**LysR-family transcriptional regulator (BP2894) in Bordetella pertussis [Q7VV17]**

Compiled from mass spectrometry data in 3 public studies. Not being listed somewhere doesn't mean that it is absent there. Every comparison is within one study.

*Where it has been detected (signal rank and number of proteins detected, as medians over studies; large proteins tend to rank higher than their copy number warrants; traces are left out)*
cultured cells — rank 1100 of 1900 (2 studies, 780 to 1500)

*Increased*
hfq deletion vs wild type, both in iron-depleted medium — Bordetella pertussis Tohama I cultured in Steiner-Scholte medium — quantified only in hfq mutant iron-depleted (n=4)

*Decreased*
JN1 rplN 5'-UTR mutant vs wild type — Bordetella pertussis Tohama I bacterial cells grown in Stainer-Scholte medium — 1.8-fold (n=3)